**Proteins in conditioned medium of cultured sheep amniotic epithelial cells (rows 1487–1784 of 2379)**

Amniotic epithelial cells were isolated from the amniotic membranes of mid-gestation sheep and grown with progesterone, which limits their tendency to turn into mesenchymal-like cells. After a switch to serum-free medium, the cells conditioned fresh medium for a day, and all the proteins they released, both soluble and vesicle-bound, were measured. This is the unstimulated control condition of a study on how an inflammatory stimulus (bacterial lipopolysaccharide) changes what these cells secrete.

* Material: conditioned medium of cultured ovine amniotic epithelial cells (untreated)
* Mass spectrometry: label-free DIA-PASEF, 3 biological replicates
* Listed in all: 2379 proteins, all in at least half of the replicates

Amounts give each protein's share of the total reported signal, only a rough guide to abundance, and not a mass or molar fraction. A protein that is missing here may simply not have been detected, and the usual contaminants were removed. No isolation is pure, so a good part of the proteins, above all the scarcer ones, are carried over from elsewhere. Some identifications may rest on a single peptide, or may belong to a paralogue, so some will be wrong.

* JEQ12_011412, Transaldolase — 63 ppm
* JEQ12_001489, Interleukin-1 receptor accessory protein — 63 ppm
* JEQ12_001147, Uncharacterized protein — 63 ppm
* JEQ12_004149, PSI domain-containing protein — 63 ppm
* JEQ12_000561, Glutamate--cysteine ligase regulatory subunit — 63 ppm
* ITM2B, Integral membrane protein 2 — 63 ppm, found in 2 of 3
* W5QC41 — 63 ppm
* PYGM/PYGB, Glycogen phosphorylase, muscle form — 63 ppm, found in 2 of 3
* JEQ12_017893, Phosphoenolpyruvate carboxykinase [GTP], mitochondrial — 63 ppm
* JEQ12_014703, Large ribosomal subunit protein uL18 — 63 ppm
* JEQ12_002736, Uncharacterized protein — 63 ppm
* JEQ12_014423, Protein Wnt — 63 ppm
* AK1, Adenylate kinase isoenzyme 1 — 63 ppm, found in 2 of 3
* JEQ12_004555, Microtubule-associated protein RP/EB family member 1 — 63 ppm
* JEQ12_020134, SH3 domain-binding glutamic acid-rich-like protein — 63 ppm, found in 2 of 3
* JEQ12_020536, Uncharacterized protein — 63 ppm
* JEQ12_004323, isopentenyl-diphosphate Delta-isomerase — 63 ppm
* JEQ12_017362, Ubiquitin-conjugating enzyme E2 K — 62 ppm
* JEQ12_005480, Uncharacterized protein — 62 ppm
* JEQ12_017346, Uncharacterized protein — 62 ppm, found in 2 of 3
* JEQ12_005265, 26S proteasome non-ATPase regulatory subunit 8 — 62 ppm
* JEQ12_012989, MHD domain-containing protein — 62 ppm
* NNT, NAD(P) transhydrogenase, mitochondrial — 62 ppm
* JEQ12_007093, ATP-binding cassette sub-family E member 1 — 62 ppm
* W5NXB5 — 62 ppm
* JEQ12_005048, Dynein light intermediate chain — 62 ppm
* JEQ12_007119, Uncharacterized protein — 62 ppm
* JEQ12_002539, Nuclear protein localization protein 4 homolog — 62 ppm, found in 2 of 3
* JEQ12_019414, MARVEL domain-containing protein — 61 ppm
* JEQ12_005186, SUMO-activating enzyme subunit 2 — 61 ppm, found in 2 of 3
* A0A6P7DAB4 — 61 ppm
* JEQ12_008577, 60S ribosomal protein L32 — 61 ppm
* PFKM, ATP-dependent 6-phosphofructokinase — 61 ppm
* CLIP1, CAP-Gly domain-containing linker protein 1 isoform X4 — 61 ppm
* JEQ12_002660, 116 kDa U5 small nuclear ribonucleoprotein component — 61 ppm
* JEQ12_020075, Non-POU domain-containing octamer-binding protein — 61 ppm
* JEQ12_010177, UBR-type domain-containing protein — 61 ppm
* JEQ12_014522, N-acetylglucosamine-6-sulfatase — 61 ppm
* W5PC00 — 61 ppm
* JEQ12_012096, Serpin B5 — 61 ppm
* JEQ12_002612, 26S proteasome regulatory subunit 8 — 61 ppm
* JEQ12_000460, Quinone oxidoreductase — 61 ppm
* JEQ12_017116, Endoplasmic reticulum aminopeptidase 1 — 61 ppm
* JEQ12_011253, EGF-containing fibulin-like extracellular matrix protein 2 — 61 ppm
* JEQ12_005223, Heat shock protein beta-6 — 60 ppm
* JEQ12_012572, Beta-glucuronidase — 60 ppm
* JEQ12_009366, High mobility group protein B2 — 60 ppm, found in 2 of 3
* JEQ12_003957, Nucleoprotein TPR — 60 ppm
* JEQ12_009404, Glutaredoxin-1 — 60 ppm
* JEQ12_008176, Leucine-rich repeat flightless-interacting protein 2 — 60 ppm
* JEQ12_010481, Superkiller complex protein 2 — 60 ppm
* JEQ12_013839, Heat shock 70 kDa protein 4 — 60 ppm
* JEQ12_011538, Transmembrane 9 superfamily member — 60 ppm
* APOA1BP, NAD(P)H-hydrate epimerase — 60 ppm
* JEQ12_014563, Dynactin subunit 2 — 60 ppm
* JEQ12_005408, E3 ubiquitin-protein ligase CBL — 60 ppm
* JEQ12_011947, 60S ribosomal protein L27 — 60 ppm, found in 2 of 3
* JEQ12_020373, Uncharacterized protein — 59 ppm
* JEQ12_008324, PRA1 family protein — 59 ppm, found in 2 of 3
* JEQ12_016898, Protocadherin gamma-C3 — 59 ppm
* JEQ12_004114, ATP synthase subunit gamma — 59 ppm
* JEQ12_019880, ubiquitinyl hydrolase 1 — 59 ppm
* JEQ12_019460, CTHRC1 C-terminal domain-containing protein — 59 ppm
* JEQ12_007433, Phosphatidylinositol transfer protein beta isoform — 59 ppm
* JEQ12_005939, Oligoribonuclease, mitochondrial — 59 ppm, found in 2 of 3
* JEQ12_000454, Neuronal growth regulator 1 — 59 ppm
* JEQ12_016797, Serine/threonine-protein phosphatase — 59 ppm
* JEQ12_008414, N-acyl-aliphatic-L-amino acid amidohydrolase — 59 ppm
* JEQ12_018138, Synaptosomal-associated protein — 59 ppm
* JEQ12_007228, Acetoacetyl-CoA synthetase — 59 ppm
* JEQ12_005237, Tubulin-folding cofactor B — 59 ppm
* JEQ12_003568, 3'(2'),5'-bisphosphate nucleotidase 1 — 59 ppm
* JEQ12_016337, Dynamin-2 — 59 ppm
* JEQ12_002598, Probable ATP-dependent RNA helicase DDX5 — 58 ppm
* JEQ12_012169, E3 ubiquitin-protein ligase CHIP — 58 ppm
* W5QCX2 — 58 ppm
* JEQ12_019596, Uncharacterized protein — 58 ppm
* JEQ12_001600, Solute carrier family 2, facilitated glucose transporter member 2 — 58 ppm
* JEQ12_020606, RRM domain-containing protein — 58 ppm
* JEQ12_008329, Succinate-CoA ligase subunit beta — 58 ppm
* JEQ12_005308, 26S proteasome regulatory subunit 6B — 58 ppm
* W5PUF6 — 58 ppm
* JEQ12_015010, Prohibitin — 58 ppm
* JEQ12_012310, Periplakin — 58 ppm
* UROD, Uroporphyrinogen decarboxylase — 58 ppm
* JEQ12_002363, Beta-2-glycoprotein 1 — 58 ppm
* JEQ12_013862, S-adenosylmethionine synthase — 58 ppm, found in 2 of 3
* JEQ12_011276, Beta-1,4-glucuronyltransferase 1 — 58 ppm
* W5QAU0 — 57 ppm
* JEQ12_002463, Signal recognition particle subunit SRP68 — 57 ppm
* JEQ12_009687, T-complex protein 1 subunit zeta-like — 57 ppm
* JEQ12_010374, Serine/threonine-protein phosphatase 2A 56 kDa regulatory subunit — 57 ppm
* JEQ12_019315, Uncharacterized protein — 57 ppm
* JEQ12_012467, Calcium-transporting ATPase — 57 ppm
* JEQ12_005139, AP-1 complex subunit gamma — 57 ppm
* JEQ12_001085, Junctional adhesion molecule A — 57 ppm, found in 2 of 3
* JEQ12_009096, Osteoclast-stimulating factor 1 — 57 ppm
* W5P669 — 57 ppm
* JEQ12_002719, Proteasome activator complex subunit 3 — 57 ppm
* JEQ12_001387, Beta-1,4-galactosyltransferase — 57 ppm
* JEQ12_007616, Uncharacterized protein — 57 ppm
* JEQ12_008738, Proteasome adapter and scaffold protein ECM29 — 56 ppm
* JEQ12_008548, C-type lectin domain-containing protein — 56 ppm
* JEQ12_016966, calcium/calmodulin-dependent protein kinase — 56 ppm
* JEQ12_008887, Uncharacterized protein — 56 ppm, found in 2 of 3
* JEQ12_003608, Poly [ADP-ribose] polymerase — 56 ppm
* JEQ12_011880, Polypeptide N-acetylgalactosaminyltransferase — 56 ppm
* JEQ12_001873, ICOS ligand — 56 ppm
* JEQ12_017181, Protein transport protein Sec24D — 56 ppm
* JEQ12_005947, Zinc finger protein ZPR1 — 55 ppm, found in 2 of 3
* JEQ12_018170, Guanine nucleotide-binding protein subunit gamma — 55 ppm
* JEQ12_014554, Endoplasmic reticulum lectin — 55 ppm
* JEQ12_017341, NACHT and WD repeat domain-containing protein 2 — 55 ppm, found in 2 of 3
* W5PFC9 — 55 ppm
* JEQ12_018100, Carbohydrate sulfotransferase — 55 ppm
* JEQ12_003934, RNA helicase — 54 ppm
* JEQ12_003839, 45 kDa calcium-binding protein — 54 ppm
* W5NXL6 — 54 ppm, found in 2 of 3
* JEQ12_014846, SAM domain-containing protein — 54 ppm
* JEQ12_017888, Proteasome activator complex subunit 2 — 54 ppm
* JEQ12_015173, Ran GTPase-activating protein 1 — 54 ppm
* JEQ12_007137, Membrane-associated progesterone receptor component 1 — 54 ppm
* JEQ12_019413, CCN family member 3 — 54 ppm
* JEQ12_009797, 1-phosphatidylinositol 3-phosphate 5-kinase — 54 ppm, found in 2 of 3
* JEQ12_008745, A-kinase anchor protein 2 C-terminal domain-containing protein — 54 ppm
* JEQ12_011734, Mitotic checkpoint protein BUB3 — 54 ppm, found in 2 of 3
* JEQ12_008494, Cytochrome b-c1 complex subunit 1, mitochondrial — 54 ppm
* JEQ12_005713, Large ribosomal subunit protein eL28 — 54 ppm
* JEQ12_018928, Protein-L-isoaspartate(D-aspartate) O-methyltransferase — 54 ppm
* JEQ12_007840, Electron transfer flavoprotein subunit alpha — 54 ppm
* W5PEQ9 — 53 ppm
* JEQ12_001094, Ubiquitin carboxyl-terminal hydrolase — 53 ppm, found in 2 of 3
* JEQ12_014414, Tubulin alpha chain — 53 ppm, found in 2 of 3
* JEQ12_004124, ADP-sugar pyrophosphatase — 53 ppm
* JEQ12_014698, Uncharacterized protein — 53 ppm
* JEQ12_006870, Integrin alpha-1 — 53 ppm
* JEQ12_004899, N-acetylgalactosamine-6-sulfatase — 53 ppm
* SQSTM1, Sequestosome-1 — 53 ppm
* JEQ12_000643, glutathione transferase — 53 ppm
* JEQ12_006635, FACT complex subunit SSRP1 — 53 ppm
* JEQ12_001670, GMP synthase [glutamine-hydrolyzing] — 53 ppm
* JEQ12_008044, SRCR domain-containing protein — 53 ppm
* JEQ12_008495, Collagen alpha-1(VII) chain — 53 ppm
* JEQ12_010892, Dipeptidyl peptidase 1 — 53 ppm
* JEQ12_005813, NEDD8-conjugating enzyme UBC12 — 53 ppm
* JEQ12_003153, Complement component 1 Q subcomponent-binding protein, mitochondrial — 53 ppm
* W5PVI3 — 52 ppm
* JEQ12_015378, eIF5-mimic protein 1 — 52 ppm
* JEQ12_009686, Inhibin beta B chain — 52 ppm
* JEQ12_010437, DNA replication licensing factor MCM3 — 52 ppm
* JEQ12_019152, GDP-L-fucose synthase — 52 ppm, found in 2 of 3
* JEQ12_013731, Cell growth regulator with EF hand domain protein 1 — 52 ppm
* JEQ12_005458, Serine/threonine-protein phosphatase — 52 ppm, found in 2 of 3
* RPS26, Small ribosomal subunit protein eS26 — 52 ppm
* C5IJ91, Geranylgeranyl transferase type-2 subunit beta — 52 ppm
* ovar, MHC class I antigen — 52 ppm
* W5NU86 — 52 ppm
* JEQ12_002641, Vesicle-fusing ATPase — 52 ppm
* Q307G9, Cysteine-rich angiogenic inducer 61 — 52 ppm, found in 2 of 3
* JEQ12_005276, Galectin-4 — 52 ppm
* JEQ12_008464, Acylamino-acid-releasing enzyme — 51 ppm
* JEQ12_010545, General transcription factor IIH subunit 4 — 51 ppm, found in 2 of 3
* JEQ12_006691, Oxysterol-binding protein — 51 ppm
* JEQ12_012471, Nucleophosmin — 51 ppm
* JEQ12_006321, Ribonucleoside-diphosphate reductase — 51 ppm
* JEQ12_005440, Echinoderm microtubule-associated protein-like 2 — 51 ppm, found in 2 of 3
* W5PRS6 — 51 ppm
* JEQ12_012373, Nodal modulator 1 — 51 ppm
* JEQ12_016394, small monomeric GTPase — 51 ppm, found in 2 of 3
* JEQ12_014850, non-specific serine/threonine protein kinase — 51 ppm, found in 2 of 3
* JEQ12_008488, cAMP-dependent protein kinase type II-alpha regulatory subunit — 51 ppm
* JEQ12_017546, glycerol kinase — 51 ppm
* JEQ12_011383, Cathepsin D — 51 ppm, found in 2 of 3
* JEQ12_003853, Filamin-binding LIM protein 1 — 51 ppm
* JEQ12_007595, Catechol O-methyltransferase — 51 ppm
* SOD2, Superoxide dismutase — 51 ppm, found in 2 of 3
* JEQ12_010056, Palmitoyltransferase — 51 ppm
* NPPB, Natriuretic peptides B — 50 ppm
* Notch2, Neurogenic locus notch homolog protein 2 — 50 ppm
* JEQ12_019990, PRA1 family protein — 50 ppm
* STAT1, Signal transducer and activator of transcription — 50 ppm, found in 2 of 3
* JEQ12_008057, Uncharacterized protein — 50 ppm, found in 2 of 3
* JEQ12_006359, Protein phosphatase methylesterase 1 — 50 ppm
* UBE3A, Ubiquitin-protein ligase E3A — 50 ppm
* JEQ12_017638, Dihydropteridine reductase — 50 ppm, found in 2 of 3
* W5QIL2 — 50 ppm
* JEQ12_004404, Uncharacterized protein — 50 ppm, found in 2 of 3
* JEQ12_014311, RRM domain-containing protein — 49 ppm
* JEQ12_012712, Myosin motor domain-containing protein — 49 ppm
* JEQ12_017773, AP-3 complex subunit beta — 49 ppm
* JEQ12_020298, Iduronate 2-sulfatase — 49 ppm, found in 2 of 3
* JEQ12_001936, Carbonyl reductase (NADPH) — 49 ppm
* JEQ12_000518, Selenoprotein F — 49 ppm, found in 2 of 3
* TRA2B, Transformer-2 protein homolog beta — 49 ppm
* DOHH, Deoxyhypusine hydroxylase — 49 ppm
* JEQ12_017777, Sulfatase N-terminal domain-containing protein — 49 ppm, found in 2 of 3
* JEQ12_011957, Structural maintenance of chromosomes flexible hinge domain-containing protein 1 — 49 ppm
* JEQ12_011692, Shootin-1 — 49 ppm
* JEQ12_014948, C-type lectin domain-containing protein — 49 ppm
* JEQ12_012600, Claudin — 49 ppm, found in 2 of 3
* W5Q6X0 — 49 ppm
* W5QJ31 — 49 ppm, found in 2 of 3
* JEQ12_012927, Nucleolar RNA helicase 2 — 49 ppm
* JEQ12_004598, Copine-1 — 49 ppm
* JEQ12_010968, Uncharacterized protein — 48 ppm
* W5QI03 — 48 ppm
* JEQ12_014309, Coatomer subunit zeta — 48 ppm
* JEQ12_009603, Pre-mRNA-processing factor 40 homolog A — 48 ppm
* JEQ12_011466, Uncharacterized protein — 48 ppm, found in 2 of 3
* UBE2D4, ubiquitin-conjugating enzyme E2 D4 isoform X1 — 48 ppm
* JEQ12_014535, Ubiquitin carboxyl-terminal hydrolase — 48 ppm
* JEQ12_007552, MIR domain-containing protein — 47 ppm, found in 2 of 3
* JEQ12_001466, Apolipoprotein D — 47 ppm, found in 2 of 3
* JEQ12_007462, Splicing factor 3A subunit 1 — 47 ppm
* JEQ12_002804, IF rod domain-containing protein — 47 ppm
* TES, Testin — 47 ppm
* JEQ12_018695, Myristoylated alanine-rich C-kinase substrate — 47 ppm
* CLN5, Bis(monoacylglycero)phosphate synthase CLN5 — 47 ppm, found in 2 of 3
* JEQ12_015106, Bcl-2 Bcl-2 homology region 1-3 domain-containing protein — 47 ppm
* JEQ12_016125, MHD domain-containing protein — 46 ppm
* JEQ12_016854, Transcriptional activator protein Pur-alpha — 46 ppm
* JEQ12_006524, NADH dehydrogenase [ubiquinone] iron-sulfur protein 3, mitochondrial — 46 ppm
* JEQ12_006508, Cytoskeleton-associated protein 5 — 46 ppm
* JEQ12_018184, Sorting nexin-1 — 46 ppm
* JEQ12_008092, Kinesin light chain — 46 ppm
* JEQ12_010547, Flotillin — 46 ppm
* JEQ12_018273, COP9 signalosome complex subunit 2 — 46 ppm
* JEQ12_016080, Coiled-coil domain-containing protein — 46 ppm, found in 2 of 3
* JEQ12_005695, Splicing factor U2AF subunit — 46 ppm, found in 2 of 3
* JEQ12_010477, Anaphylatoxin-like domain-containing protein — 46 ppm, found in 2 of 3
* JEQ12_007445, RNA-binding protein EWS — 45 ppm, found in 2 of 3
* JEQ12_010872, Cysteine and histidine-rich domain-containing protein 1 — 45 ppm, found in 2 of 3
* JEQ12_001382, Ras-related protein Rab-22A — 45 ppm, found in 2 of 3
* JEQ12_007898, Sec1 family domain-containing protein 1 — 45 ppm
* JEQ12_002207, Calponin-homology (CH) domain-containing protein — 45 ppm
* JEQ12_017981, Ribonuclease 4 — 45 ppm
* JEQ12_005890, RabBD domain-containing protein — 45 ppm
* PRKACA, cAMP-dependent protein kinase catalytic subunit alpha — 45 ppm, found in 2 of 3
* JEQ12_002595, Importin subunit alpha-1 — 45 ppm
* JEQ12_013278, Plasminogen activator — 45 ppm
* JEQ12_004859, LCCL domain-containing protein — 45 ppm, found in 2 of 3
* JEQ12_013680, Rho-related GTP-binding protein RhoB — 45 ppm
* JEQ12_018598, Cytochrome c oxidase subunit 7A2, mitochondrial — 45 ppm, found in 2 of 3
* JEQ12_009382, tRNA-binding domain-containing protein — 44 ppm
* JEQ12_020436, Apoptosis-inducing factor 1, mitochondrial — 44 ppm
* JEQ12_002823, Gasdermin-A — 44 ppm, found in 2 of 3
* JEQ12_002286, Transmembrane 9 superfamily member — 44 ppm
* JEQ12_013327, Arrestin domain-containing protein 1 — 44 ppm
* JEQ12_007881, Immunoglobulin superfamily containing leucine-rich repeat protein 2 — 44 ppm, found in 2 of 3
* JEQ12_013805, small monomeric GTPase — 44 ppm, found in 2 of 3
* JEQ12_011465, Multiple inositol polyphosphate phosphatase 1 — 44 ppm, found in 2 of 3
* JEQ12_016335, Uncharacterized protein — 44 ppm
* JEQ12_000566, Tissue factor — 44 ppm
* JEQ12_009419, Myc box-dependent-interacting protein 1 — 44 ppm
* JEQ12_007330, Phospholipase B-like — 44 ppm
* JEQ12_001091, Prefoldin subunit 2 — 44 ppm, found in 2 of 3
* JEQ12_020051, Ephrin-B1 — 44 ppm
* JEQ12_019883, Peripheral plasma membrane protein CASK — 44 ppm
* JEQ12_016391, Small ribosomal subunit protein eS28 — 44 ppm, found in 2 of 3
* JEQ12_017386, Glucosamine-6-phosphate isomerase — 44 ppm
* JEQ12_008846, Cathepsin L1 — 44 ppm
* JEQ12_008471, Ubiquitin carboxyl-terminal hydrolase — 44 ppm
* JEQ12_019013, Uncharacterized protein — 44 ppm, found in 2 of 3
* JEQ12_013148, Interferon regulatory factor 1 — 44 ppm, found in 2 of 3
* JEQ12_010520, MHC class I-like antigen recognition-like domain-containing protein — 44 ppm
* JEQ12_008673, Complement C5 — 44 ppm
* JEQ12_008999, N-acetylneuraminate-9-phosphate synthase — 44 ppm, found in 2 of 3
* GCNT3, Beta-1,3-galactosyl-O-glycosyl-glycoprotein beta-1,6-N-acetylglucosaminyltransferase 3 — 43 ppm
* JEQ12_009080, Large ribosomal subunit protein eL21 — 43 ppm
* JEQ12_007824, A disintegrin and metalloproteinase with thrombospondin motifs 7 — 43 ppm
* JEQ12_004056, Importin N-terminal domain-containing protein — 43 ppm
* JEQ12_009455, Nck-associated protein 1 — 43 ppm
* JEQ12_008736, Prostaglandin reductase 1 — 43 ppm
* RPS25, Small ribosomal subunit protein eS25 — 43 ppm
* JEQ12_002856, Proteasome subunit beta — 43 ppm
* JEQ12_015599, Chromo domain-containing protein — 43 ppm
* NDOR1, NADPH-dependent diflavin oxidoreductase 1 — 43 ppm
* JEQ12_007091, Mothers against decapentaplegic homolog — 43 ppm
* LSM3, U6 snRNA-associated Sm-like protein LSm3 — 43 ppm
* JEQ12_008631, DNA replication licensing factor MCM2 — 42 ppm
* IGF2BP1, Insulin-like growth factor 2 mRNA-binding protein 1 — 42 ppm
* JEQ12_008119, Cysteine-rich protein 2 — 42 ppm
* JEQ12_019711, CTP synthase — 42 ppm
* JEQ12_006805, Neurolysin, mitochondrial — 42 ppm
* JEQ12_003536, Sushi domain-containing protein — 42 ppm, found in 2 of 3
* JEQ12_010621, RING-type E3 ubiquitin transferase — 42 ppm
* JEQ12_003174, Myb-binding protein 1A — 42 ppm
* JEQ12_013716, Trifunctional enzyme subunit beta, mitochondrial — 42 ppm
* JEQ12_002031, Carboxypeptidase B2 — 42 ppm, found in 2 of 3
* JEQ12_012095, vesicle-fusing ATPase — 42 ppm
* W5NW44 — 42 ppm
* JEQ12_001432, Uridine 5'-monophosphate synthase — 42 ppm
* JEQ12_014928, G-protein coupled receptors family 3 profile domain-containing protein — 42 ppm
* JEQ12_014225, Ras-related protein Rab-21 — 42 ppm, found in 2 of 3
* JEQ12_013551, Actin-related protein 2/3 complex subunit 5 — 42 ppm, found in 2 of 3
* JEQ12_014391, Disco-interacting protein 2 homolog B — 41 ppm
* JEQ12_012889, RRM domain-containing protein — 41 ppm
* JEQ12_011856, Serpin B8 — 41 ppm